**Aquaporin PIP1-2 (PIP1-2), Arabidopsis thaliana**

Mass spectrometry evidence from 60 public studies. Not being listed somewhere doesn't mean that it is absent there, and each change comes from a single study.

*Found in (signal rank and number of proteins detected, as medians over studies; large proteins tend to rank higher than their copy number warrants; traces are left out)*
root; #600 of 5700 (6 studies, 90 to 3300)
seedling; #560 of 3800 (16 studies, middle half 380 to 940)
seedling (Arabidopsis thaliana with Actinacidiphila bryophytorum); #470 of 2400 (1 study)
seedling (Arabidopsis thaliana with Actinacidiphila cocklensis); #490 of 2400 (1 study)
leaf trichomes; #370 of 940 (1 study)
rosette; #680 of 3100 (4 studies, 430 to 1100)
leaf; #690 of 2700 (10 studies, middle half 500 to 1100)
whole plant; #1100 of 4600 (5 studies, 200 to 1600)
shoot; #1200 of 4400 (5 studies, 180 to 3600)
leaf epidermis (Arabidopsis thaliana with Fusarium graminearum); #1100 of 3600 (1 study)
leaf epidermis; #1300 of 3700 (1 study)
seed; #1900 of 7800 (1 study)

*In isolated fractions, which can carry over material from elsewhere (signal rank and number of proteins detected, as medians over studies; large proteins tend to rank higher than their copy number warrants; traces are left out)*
leaf, endogenous peptides; #10 of 180 (1 study)
leaf, membranes; #54 of 2000 (2 studies, 49 to 58)
root, plasma membrane; #110 of 4800 (1 study)
inflorescence, nuclei-enriched extract; #160 of 3200 (1 study)
leaf, Golgi apparatus; #92 of 730 (1 study)
leaf nuclei, nuclear extract; #270 of 1600 (1 study)
shoot, thylakoids; #380 of 2600 (1 study)
leaf apoplast, apoplastic fluid (Arabidopsis thaliana with Albugo laibachii); #450 of 2000 (1 study)
leaf, cell wall; #480 of 2300 (1 study)
leaf apoplast, apoplastic fluid; #500 of 1800 (1 study)
cultured cells, clathrin-coated vesicles; #750 of 3400 (1 study)
seed, polysomes; #1300 of 6400 (1 study)

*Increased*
10 mM KNO3 vs 1 mM KNO3, in Col-0 wild type, in roots of 11-day-old Arabidopsis thaliana seedlings: 1.8× (n=4)
imbibed (48 h) vs freshly harvested seeds, polysomal fraction, in seeds of Arabidopsis thaliana accession Col-0: 6.3× (n=3)
carbon starvation vs control with carbon, in Arabidopsis thaliana Col-0 plants: 1.8× (n=4)

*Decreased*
pNHP1 line vs wild type, in leaves of 28-day-old Arabidopsis thaliana plants: 2.4× (n=3)
pNHP2 line vs wild type, in leaves of 28-day-old Arabidopsis thaliana plants: 2.4× (n=3)
Cvi-0 vs Col-0, imbibed seeds, monosomal fraction, in seeds of Arabidopsis thaliana accession Cvi-0 vs seeds of Arabidopsis thaliana accession Col-0: 1.6× (n=3)
gun1-101 clpc1 double mutant (20 days) vs wild type (11 days), in seedlings of Arabidopsis thaliana Col-0: 1.8× (n=3)
24 h white light vs 0 h (etiolated), in whole seedlings of Arabidopsis thaliana Col-0 grown 3 days in the dark: 1.8× (n=3)
var1-1 mutant vs wild type, under cold stress at 12 °C, in whole Arabidopsis thaliana plants: 1.8× (n=3)
nitrogen starvation vs control with nitrogen, in atg5 knockout, in Arabidopsis thaliana plants: 1.6× (n=4)
nitrogen starvation vs control with nitrogen, in atg7 knockout, in Arabidopsis thaliana plants: 2.6× (n=4)
nitrogen starvation vs control with nitrogen, in atg8 nine-gene mutant, in Arabidopsis thaliana plants: 1.7× (n=4)

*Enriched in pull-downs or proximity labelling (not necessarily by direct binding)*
FER-GFP pull-down vs Lti6b-GFP pull-down, both Silwet mock treated, in anti-GFP pull-downs from rosettes of 5-week-old Arabidopsis thaliana Col-0 plants: 2.7× (n=4)
BIN2-YFP-TurboID vs YFP-YFP-TurboID proximity labeling, in transgenic Arabidopsis thaliana seedlings expressing TurboID fusions, grown 16 days on 14N or 15N medium: 3.4× (n=2)
GFP-FREE1 pull-down vs GFP alone, in anti-GFP pull-downs from Arabidopsis thaliana seedlings: quantified only in GFP-FREE1 (n=3)
NRL5-miniTurbo pull-down vs promoter-only YFP-miniTurbo, both on control plates, in miniTurbo proximity-labelling pull-downs from Arabidopsis thaliana seedlings: 2.9× (n=6)
NRL5-miniTurbo pull-down vs promoter-only YFP-miniTurbo, both under low water potential, in miniTurbo proximity-labelling pull-downs from Arabidopsis thaliana seedlings: 3.3× (n=4)
NRL5 P335L-miniTurbo pull-down vs promoter-only YFP-miniTurbo, both on control plates, in miniTurbo proximity-labelling pull-downs from Arabidopsis thaliana seedlings: 2.8× (n=6)

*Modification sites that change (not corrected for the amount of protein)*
K4 ubiquitination (K-ε-GG) (Q06611): dexamethasone (10 µM, 6 h, VND7 induction) vs mock, in VND7-VP16-GR line, in 10-day-old Arabidopsis thaliana seedlings: 1.7× higher (n=4)